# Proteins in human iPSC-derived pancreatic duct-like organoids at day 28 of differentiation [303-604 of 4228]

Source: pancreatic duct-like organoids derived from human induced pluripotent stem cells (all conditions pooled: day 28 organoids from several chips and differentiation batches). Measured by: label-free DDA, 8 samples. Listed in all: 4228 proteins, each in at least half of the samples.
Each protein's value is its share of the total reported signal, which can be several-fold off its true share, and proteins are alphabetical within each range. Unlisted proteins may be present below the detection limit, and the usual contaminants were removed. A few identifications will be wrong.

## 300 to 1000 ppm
• ACAA1 – 3-ketoacyl-CoA thiolase, peroxisomal
• ACOT7 – Cytosolic acyl coenzyme A thioester hydrolase
• ACTR2 – Actin-related protein 2
• ACTR3 – Actin-related protein 3
• AGR2 – Anterior gradient protein 2 homolog
• AIFM1 – Apoptosis-inducing factor 1, mitochondrial
• AK2 – Adenylate kinase 2, mitochondrial
• AK3 – GTP:AMP phosphotransferase AK3, mitochondrial
• AKR1A1 – Aldo-keto reductase family 1 member A1
• ALDH18A1 – Delta-1-pyrroline-5-carboxylate synthase
• ALDH2 – Aldehyde dehydrogenase, mitochondrial
• ALDH3A2 – Aldehyde dehydrogenase family 3 member A2
• ALDH6A1 – Methylmalonate-semialdehyde/malonate-semialdehyde dehydrogenase [acylating], mitochondrial
• ALDH9A1 – 4-trimethylaminobutyraldehyde dehydrogenase
• ALYREF – THO complex subunit 4
• ANP32A – Acidic leucine-rich nuclear phosphoprotein 32 family member A
• ANP32B – Acidic leucine-rich nuclear phosphoprotein 32 family member B
• ANXA11 – Annexin A11
• ANXA7 – Annexin A7
• AP1B1 – AP-1 complex subunit beta-1
• AP2B1 – AP-2 complex subunit beta
• APEH – Acylamino-acid-releasing enzyme
• APEX1 – DNA repair nuclease/redox regulator APEX1
• APOE – Apolipoprotein E
• ARCN1 – Coatomer subunit delta
• ARF4 – ADP-ribosylation factor 4
• ARHGDIA – Rho GDP-dissociation inhibitor 1
• ARL3 – ADP-ribosylation factor-like protein 3
• ARPC4 – Actin-related protein 2/3 complex subunit 4
• ATP5F1C – ATP synthase F(1) complex subunit gamma, mitochondrial
• ATP5MF – ATP synthase F(0) complex subunit f, mitochondrial
• ATP5PD – ATP synthase peripheral stalk subunit d, mitochondrial
• ATP5PO – ATP synthase peripheral stalk subunit OSCP, mitochondrial
• ATP6V1A – V-type proton ATPase catalytic subunit A
• ATP6V1B2 – V-type proton ATPase subunit B, brain isoform
• BLMH – Bleomycin hydrolase
• CA2 – Carbonic anhydrase 2
• CALM3 – Calmodulin-3
• CAPN2 – Calpain-2 catalytic subunit
• CAPRIN1 – Caprin-1
• CAPZA1 – F-actin-capping protein subunit alpha-1
• CCAR2 – Cell cycle and apoptosis regulator protein 2
• CD47 – Leukocyte surface antigen CD47
• CDC42 – Cell division control protein 42 homolog
• CDH1 – Cadherin-1
• CDH17 – Cadherin-17
• CLU – Clusterin
• CNN3 – Calponin-3
• COMMD2 – COMM domain-containing protein 2
• COPB2 – Coatomer subunit beta'
• COX4I1 – Cytochrome c oxidase subunit 4 isoform 1, mitochondrial
• CPNE3 – Copine-3
• CRYZ – Quinone oxidoreductase
• CTNNB1 – Catenin beta-1
• CTNND1 – Catenin delta-1
• CTSA – Lysosomal protective protein
• CTSC – Dipeptidyl peptidase 1
• CYB5B – Cytochrome b5 type B
• CYCS – Cytochrome c
• DCTN1 – Dynactin subunit 1
• DCTN2 – Dynactin subunit 2
• DDX5 – Probable ATP-dependent RNA helicase DDX5
• DECR1 – 2,4-dienoyl-CoA reductase [(3E)-enoyl-CoA-producing], mitochondrial
• DHRS7 – Dehydrogenase/reductase SDR family member 7
• DHX15 – ATP-dependent RNA helicase DHX15
• DLAT – Dihydrolipoyllysine-residue acetyltransferase component of pyruvate dehydrogenase complex, mitochondrial
• DLD – Dihydrolipoyl dehydrogenase, mitochondrial
• DNM1L – Dynamin-1-like protein
• DPP3 – Dipeptidyl peptidase 3
• DPP4 – Dipeptidyl peptidase 4
• DSTN – Destrin
• ECH1 – Delta(3,5)-Delta(2,4)-dienoyl-CoA isomerase, mitochondrial
• ECHS1 – Enoyl-CoA hydratase, mitochondrial
• EIF3B – Eukaryotic translation initiation factor 3 subunit B
• EIF4A3 – Eukaryotic initiation factor 4A-III
• ELAVL1 – ELAV-like protein 1
• EPHX1 – Epoxide hydrolase 1
• EPPK1 – Epiplakin
• EPRS1 – Bifunctional glutamate/proline--tRNA ligase
• ERH – Enhancer of rudimentary homolog
• ERO1A – ERO1-like protein alpha
• ERP44 – Endoplasmic reticulum resident protein 44
• ESYT1 – Extended synaptotagmin-1
• ETFA – Electron transfer flavoprotein subunit alpha, mitochondrial
• EVPL – Envoplakin
• FDPS – Farnesyl pyrophosphate synthase
• FKBP4 – Peptidyl-prolyl cis-trans isomerase FKBP4
• FN1 – Fibronectin
• G6PD – Glucose-6-phosphate 1-dehydrogenase
• GAA – Lysosomal alpha-glucosidase
• GARS1 – Glycine--tRNA ligase
• GART – Trifunctional purine biosynthetic protein adenosine-3
• GATM – Glycine amidinotransferase, mitochondrial
• GBA1 – Lysosomal acid glucosylceramidase
• GCG – Pro-glucagon
• GCN1 – Stalled ribosome sensor GCN1
• GFPT1 – Glutamine--fructose-6-phosphate aminotransferase [isomerizing] 1
• GLOD4 – Glyoxalase domain-containing protein 4
• GLUD1 – Glutamate dehydrogenase 1, mitochondrial
• GOT1 – Aspartate aminotransferase, cytoplasmic
• GPD2 – Glycerol-3-phosphate dehydrogenase, mitochondrial
• GSTM3 – Glutathione S-transferase Mu 3
• HACD3 – Very-long-chain (3R)-3-hydroxyacyl-CoA dehydratase 3
• HADHB – Trifunctional enzyme subunit beta, mitochondrial
• HDLBP – Vigilin
• HEXA – Beta-hexosaminidase subunit alpha
• HK1 – Hexokinase-1
• HMGB1 – High mobility group protein B1
• HMGCS1 – Hydroxymethylglutaryl-CoA synthase, cytoplasmic
• HMGCS2 – Hydroxymethylglutaryl-CoA synthase, mitochondrial
• HNRNPA0 – Heterogeneous nuclear ribonucleoprotein A0
• HNRNPDL – Heterogeneous nuclear ribonucleoprotein D-like
• HNRNPF – Heterogeneous nuclear ribonucleoprotein F
• HNRNPH1 – Heterogeneous nuclear ribonucleoprotein H
• HNRNPUL1 – Heterogeneous nuclear ribonucleoprotein U-like protein 1
• HNRNPUL2 – Heterogeneous nuclear ribonucleoprotein U-like protein 2
• HSD17B11 – Estradiol 17-beta-dehydrogenase 11
• HSD17B12 – Very-long-chain 3-oxoacyl-CoA reductase
• HUWE1 – E3 ubiquitin-protein ligase HUWE1
• IARS1 – Isoleucine--tRNA ligase, cytoplasmic
• IARS2 – Isoleucine--tRNA ligase, mitochondrial
• IGF2BP2 – Insulin-like growth factor 2 mRNA-binding protein 2
• IMPDH2 – Inosine-5'-monophosphate dehydrogenase 2
• IPO4 – Importin-4
• IPO7 – Importin-7
• ISYNA1 – Inositol-3-phosphate synthase 1
• KHDRBS1 – KH domain-containing, RNA-binding, signal transduction-associated protein 1
• KHSRP – Far upstream element-binding protein 2
• KIF5B – Kinesin-1 heavy chain
• KRT20 – Keratin, type I cytoskeletal 20
• LAMC1 – Laminin subunit gamma-1
• LMAN1 – Protein ERGIC-53
• LMNB2 – Lamin-B2
• LTA4H – Leukotriene A-4 hydrolase
• MACF1 – Microtubule-actin cross-linking factor 1, isoforms 1/2/3/4/5
• MAN2B1 – Lysosomal alpha-mannosidase
• MAPRE1 – Microtubule-associated protein RP/EB family member 1
• MCM2 – DNA replication licensing factor MCM2
• MCM3 – DNA replication licensing factor MCM3
• MFGE8 – Lactadherin
• MIF – Macrophage migration inhibitory factor
• MLEC – Malectin
• MPST – 3-mercaptopyruvate sulfurtransferase
• MT-CO2 – Cytochrome c oxidase subunit 2
• MTHFD1 – C-1-tetrahydrofolate synthase, cytoplasmic
• MTTP – Microsomal triglyceride transfer protein large subunit
• MUC13 – Mucin-13
• MVP – Major vault protein
• MYDGF – Myeloid-derived growth factor
• MYO6 – Unconventional myosin-VI
• NAGLU – Alpha-N-acetylglucosaminidase
• NAMPT – Nicotinamide phosphoribosyltransferase
• NAP1L1 – Nucleosome assembly protein 1-like 1
• NAPA – Alpha-soluble NSF attachment protein
• NARS1 – Asparagine--tRNA ligase, cytoplasmic
• NDUFS1 – NADH-ubiquinone oxidoreductase 75 kDa subunit, mitochondrial
• NDUFS2 – NADH dehydrogenase [ubiquinone] iron-sulfur protein 2, mitochondrial
• NHERF1 – Na(+)/H(+) exchange regulatory cofactor NHE-RF1
• NIPSNAP1 – Protein NipSnap homolog 1
• NME1 – Nucleoside diphosphate kinase A
• NNT – NAD(P) transhydrogenase, mitochondrial
• NUDC – Nuclear migration protein nudC
• NUMA1 – Nuclear mitotic apparatus protein 1
• NUP98 – Nuclear pore complex protein Nup98-Nup96
• NUTF2 – Nuclear transport factor 2
• OAT – Ornithine aminotransferase, mitochondrial
• OGDH – 2-oxoglutarate dehydrogenase complex component E1
• OLA1 – Obg-like ATPase 1
• ORMDL3 – ORM1-like protein 3
• OTUB1 – Ubiquitin thioesterase OTUB1
• PABPC1 – Polyadenylate-binding protein 1
• PAFAH1B2 – Platelet-activating factor acetylhydrolase IB subunit alpha2
• PAICS – Bifunctional phosphoribosylaminoimidazole carboxylase/phosphoribosylaminoimidazole succinocarboxamide synthetase
• PAPSS1 – Bifunctional 3'-phosphoadenosine 5'-phosphosulfate synthase 1
• PARP1 – Poly [ADP-ribose] polymerase 1
• PC – Pyruvate carboxylase, mitochondrial
• PCBP2 – Poly(rC)-binding protein 2
• PCK2 – Phosphoenolpyruvate carboxykinase [GTP], mitochondrial
• PFKL – ATP-dependent 6-phosphofructokinase, liver type
• PGLS – 6-phosphogluconolactonase
• PGM3 – Phosphoacetylglucosamine mutase
• PGRMC1 – Membrane-associated progesterone receptor component 1
• PKP1 – Plakophilin-1
• PLBD2 – Putative phospholipase B-like 2
• PLIN3 – Perilipin-3
• PLS3 – Plastin-3
• PNP – Purine nucleoside phosphorylase
• PON2 – Serum paraoxonase/arylesterase 2
• POR – NADPH--cytochrome P450 reductase
• PPA2 – Inorganic pyrophosphatase 2, mitochondrial
• PRDX4 – Peroxiredoxin-4
• PREP – Prolyl endopeptidase
• PRMT1 – Protein arginine N-methyltransferase 1
• PRPF19 – Pre-mRNA-processing factor 19
• PRXL2A – Peroxiredoxin-like 2A
• PSAT1 – Phosphoserine aminotransferase
• PSMA2 – Proteasome subunit alpha type-2
• PSMA5 – Proteasome subunit alpha type-5
• PSMA6 – Proteasome subunit alpha type-6
• PSMA7 – Proteasome subunit alpha type-7
• PSMB1 – Proteasome subunit beta type-1
• PSMB3 – Proteasome subunit beta type-3
• PSMB5 – Proteasome subunit beta type-5
• PSMC1 – 26S proteasome regulatory subunit 4
• PSMC2 – 26S proteasome regulatory subunit 7
• PSMC3 – 26S proteasome regulatory subunit 6A
• PSMC4 – 26S proteasome regulatory subunit 6B
• PSMC5 – 26S proteasome regulatory subunit 8
• PSMC6 – 26S proteasome regulatory subunit 10B
• PSMD1 – 26S proteasome non-ATPase regulatory subunit 1
• PSMD13 – 26S proteasome non-ATPase regulatory subunit 13
• PSMD3 – 26S proteasome non-ATPase regulatory subunit 3
• PSMD6 – 26S proteasome non-ATPase regulatory subunit 6
• PSME1 – Proteasome activator complex subunit 1
• PTGR1 – Prostaglandin reductase 1
• PTMA – Prothymosin alpha
• PYGB – Glycogen phosphorylase, brain form
• QPRT – Nicotinate-nucleotide pyrophosphorylase [carboxylating]
• RAB7A – Ras-related protein Rab-7a
• RARS1 – Arginine--tRNA ligase, cytoplasmic
• REEP6 – Receptor expression-enhancing protein 6
• RNH1 – Ribonuclease inhibitor
• RO60 – RNA-binding protein RO60
• RPA1 – Replication protein A 70 kDa DNA-binding subunit
• RPL10A – Large ribosomal subunit protein uL1
• RPL11 – Large ribosomal subunit protein uL5
• RPL12 – Large ribosomal subunit protein uL11
• RPL3 – Large ribosomal subunit protein uL3
• RPL6 – Large ribosomal subunit protein eL6
• RPL7 – Large ribosomal subunit protein uL30
• RPL7A – Large ribosomal subunit protein eL8
• RPL9 – Large ribosomal subunit protein uL6
• RPS12 – Small ribosomal subunit protein eS12
• RPS15A – Small ribosomal subunit protein uS8
• RPS18 – Small ribosomal subunit protein uS13
• RPS20 – Small ribosomal subunit protein uS10
• RPS4X – Small ribosomal subunit protein eS4, X isoform
• RPS9 – Small ribosomal subunit protein uS4
• RRBP1 – Ribosome-binding protein 1
• RTCB – RNA-splicing ligase RtcB homolog
• RTRAF – RNA transcription, translation and transport factor protein
• RUVBL1 – RuvB-like 1
• RUVBL2 – RuvB-like 2
• S100A14 – Protein S100-A14
• S100A16 – Protein S100-A16
• S100A8 – Protein S100-A8
• S100A9 – Protein S100-A9
• SCP2 – Sterol carrier protein 2
• SDHA – Succinate dehydrogenase [ubiquinone] flavoprotein subunit, mitochondrial
• SEC23A – Protein transport protein Sec23A
• SEPTIN2 – Septin-2
• SEPTIN9 – Septin-9
• SERBP1 – SERPINE1 mRNA-binding protein 1
• SFXN1 – Sideroflexin-1
• SI – Sucrase-isomaltase, intestinal
• SKP1 – S-phase kinase-associated protein 1
• SLC25A1 – Tricarboxylate transport protein, mitochondrial
• SLC25A5 – ADP/ATP translocase 2
• SLIRP – SRA stem-loop-interacting RNA-binding protein, mitochondrial
• SMC1A – Structural maintenance of chromosomes protein 1A
• SNRPD3 – Small nuclear ribonucleoprotein Sm D3
• SNRPE – Small nuclear ribonucleoprotein E
• SORD – Sorbitol dehydrogenase
• SRI – Sorcin
• SSBP1 – Single-stranded DNA-binding protein, mitochondrial
• SSR1 – Translocon-associated protein subunit alpha
• SSR4 – Translocon-associated protein subunit delta
• ST13 – Hsc70-interacting protein
• STMN1 – Stathmin
• STOML2 – Stomatin-like protein 2, mitochondrial
• STT3A – Dolichyl-diphosphooligosaccharide--protein glycosyltransferase subunit STT3A
• SULT1E1 – Sulfotransferase 1E1
• SURF4 – Surfeit locus protein 4
• SYNCRIP – Heterogeneous nuclear ribonucleoprotein Q
• SYNE1 – Nesprin-1
• TARDBP – TAR DNA-binding protein 43
• TARS1 – Threonine--tRNA ligase 1, cytoplasmic
• TES – Testin
• TM9SF3 – Transmembrane 9 superfamily member 3
• TMED2 – Transmembrane emp24 domain-containing protein 2
• TMED7 – Transmembrane emp24 domain-containing protein 7
• TPP1 – Tripeptidyl-peptidase 1
• TPP2 – Tripeptidyl-peptidase 2
• TPR – Nucleoprotein TPR
• TPT1 – Translationally-controlled tumor protein
• TST – Thiosulfate sulfurtransferase
• TUBA1A – Tubulin alpha-1A chain
• TUBB3 – Tubulin beta-3 chain
• TUBB4A – Tubulin beta-4A chain
• TXNDC5 – Thioredoxin domain-containing protein 5
• UBA2 – SUMO-activating enzyme subunit 2
• UBE2I – SUMO-conjugating enzyme UBC9
• UCHL1 – Ubiquitin carboxyl-terminal hydrolase isozyme L1
• UGP2 – UTP--glucose-1-phosphate uridylyltransferase
• UQCRFS1 – Cytochrome b-c1 complex subunit Rieske, mitochondrial
• USO1 – General vesicular transport factor p115
• USP14 – Ubiquitin carboxyl-terminal hydrolase 14
• USP5 – Ubiquitin carboxyl-terminal hydrolase 5
• UTRN – Utrophin
• XRN2 – 5'-3' exoribonuclease 2
• YARS1 – Tyrosine--tRNA ligase, cytoplasmic
• YWHAH – 14-3-3 protein eta